# BST1, ADP-ribosyl cyclase/cyclic ADP-ribose hydrolase in Sus scrofa [K7GN83]

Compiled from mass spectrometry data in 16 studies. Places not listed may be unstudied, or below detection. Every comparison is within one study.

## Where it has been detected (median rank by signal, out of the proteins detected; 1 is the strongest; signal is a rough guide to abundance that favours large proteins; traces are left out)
* lung [no. 600 of 4600 (1 study)]
* glomerulus [no. 480 of 1400 (1 study)]
* lung [no. 990 of 4200 (2 studies, 840 to 1100)]
* airway leukocytes [no. 920 of 2400 (1 study)]
* lung upper lobe [no. 1000 of 2900 (1 study)]
* anterior pituitary cells [no. 1600 of 6400 (1 study)]
* lung lower lobe [no. 1100 of 3200 (1 study)]
* vocal fold [no. 820 of 1600 (1 study)]
* IPEC-J2 cells [no. 1100 of 2000 (1 study)]
* small intestine submucosa [no. 910 of 1300 (1 study)]
* IPEC-J2 cells (Sus scrofa with Salmonella enterica) [no. 1300 of 2100 (1 study)]
* pancreatic ductal organoids [no. 2900 of 8300 (1 study)]
* endometrium [no. 2300 of 5100 (1 study)]
* pancreas [no. 2700 of 6500 (2 studies, 2200 to 3200)]
* kidney [no. 2300 of 3300 (1 study)]
* longissimus dorsi muscle [no. 3100 of 5100 (1 study)]
* left atrium [no. 3200 of 5200 (1 study)]
* right ventricle [no. 3200 of 5000 (1 study)]
* right atrium [no. 3300 of 5200 (1 study)]

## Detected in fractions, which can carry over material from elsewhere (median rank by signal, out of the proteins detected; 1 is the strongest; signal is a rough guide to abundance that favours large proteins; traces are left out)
* gastric parietal cells, tubulovesicles [no. 600 of 2400 (1 study)]

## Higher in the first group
* 6 months vs 0 months old, small-body Lijiang pigs [longissimus dorsi muscle of small-body Lijiang pigs]: 2.4-fold (n=3)